Ighv1-77 (Immunoglobulin heavy variable 1-77) in Mus musculus [A0A0B4J1M0]

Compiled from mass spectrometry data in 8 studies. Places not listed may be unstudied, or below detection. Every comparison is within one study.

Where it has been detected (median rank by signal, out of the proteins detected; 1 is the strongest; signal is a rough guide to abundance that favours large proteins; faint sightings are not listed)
• blood plasma — no. 400 of 1100 (3 studies, 230 to 440)
• bloodstream-form parasites (Trypanosoma brucei brucei with Mus musculus) — no. 1600 of 5300 (1 study)
• cerebrospinal fluid — no. 990 of 1800 (1 study)
• thoracic aorta — no. 3600 of 7900 (1 study)
• lung — no. 6700 of 9700 (1 study)

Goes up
• high-intensity interval training vs no exercise, both on a high-fat diet — blood plasma of male C57BL/6J mice — 3.2× (n=8)
• 12 days after Trypanosoma brucei brucei infection vs before infection, in control Black mice — blood plasma of C57BL/6 (Black) mice — 15× (n=3)
• 12 days after Trypanosoma brucei brucei infection vs before infection, in haptoglobin-knockout mice — blood plasma of haptoglobin-knockout mice — 16× (n=3)